**Staphylococcus aureus SAUSA300_2295 (Uncharacterized protein)**

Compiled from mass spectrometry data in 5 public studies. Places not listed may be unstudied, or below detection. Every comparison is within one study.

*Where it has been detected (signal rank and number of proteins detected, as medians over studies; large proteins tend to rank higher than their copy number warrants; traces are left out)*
  cultured cells | rank 760 of 1500 (5 studies, 690 to 960)

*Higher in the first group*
  Staphylococcus aureus USA300 LAC wild-type cells grown in TSB | 500 µM 2,2-dipyridyl (6 h) vs untreated | 1.8x (n=3)
  Staphylococcus aureus USA300 Lac (JE2) cells | 6 µM L15 (5 h) vs DMSO | 1.5x (n=4)

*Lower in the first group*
  Staphylococcus aureus JE2 (MRSA) cultures grown on agar | growth in milk vs growth on bovine serum | 1.5x (n=5)